## Rattus norvegicus Tmem101 Transmembrane protein 101

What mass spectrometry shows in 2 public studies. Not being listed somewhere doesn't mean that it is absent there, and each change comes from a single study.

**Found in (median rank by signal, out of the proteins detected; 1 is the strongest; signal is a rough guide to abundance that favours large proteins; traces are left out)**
- cultured neuronal cells  #3200 of 6300 (1 study)
- INS-1E cells  #6200 of 10000 (1 study)

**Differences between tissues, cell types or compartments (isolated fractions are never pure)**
- Rattus norvegicus INS-1E cells | membrane fraction vs total lysate | 1.8× higher (n=3)